## Staphylococcus aureus SAUSA300_0225 – Probable acetyl-CoA acyltransferase

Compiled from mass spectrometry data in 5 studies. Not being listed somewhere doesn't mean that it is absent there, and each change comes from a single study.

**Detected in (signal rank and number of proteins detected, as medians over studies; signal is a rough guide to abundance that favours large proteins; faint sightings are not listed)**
  cultured cells [rank 800 of 1600 (2 studies, 590 to 1000)]

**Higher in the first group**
  Stk1 (pknB) disruption vs control sdrE disruption — Staphylococcus aureus USA300 JE2 transposon mutants grown overnight in Todd Hewitt broth — 1.8x (n=4)
  6 µM L15 (5 h) vs DMSO — Staphylococcus aureus USA300 Lac (JE2) cells — 5.2x (n=4)
  6 h vs 3 h of growth — cells of Staphylococcus aureus USA300 LAC grown in TSB — 15x (n=4)
  16 h vs 3 h of growth — cells of Staphylococcus aureus USA300 LAC grown in TSB — 64x (n=4)
  16 h vs 3 h of growth — secreted proteins from Staphylococcus aureus USA300 LAC cultures grown in TSB — quantified only in 16 h (n=4)
  growth in milk vs growth on bovine serum — Staphylococcus aureus JE2 (MRSA) cultures grown on agar — 3.5x (n=5)

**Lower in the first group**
  500 µM 2,2-dipyridyl (6 h) vs untreated — Staphylococcus aureus USA300 LAC wild-type cells grown in TSB — 3.4x (n=3)